## Proteasome activator complex subunit 1 (ROHU_020909) in Labeo rohita

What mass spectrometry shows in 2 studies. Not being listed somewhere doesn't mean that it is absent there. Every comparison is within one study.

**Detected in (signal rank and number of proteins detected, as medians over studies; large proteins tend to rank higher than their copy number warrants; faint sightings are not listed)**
• intestine — no. 220 of 2000 (1 study)
• kidney (Labeo rohita with Edwardsiella tarda) — no. 190 of 660 (1 study)
• kidney — no. 460 of 820 (1 study)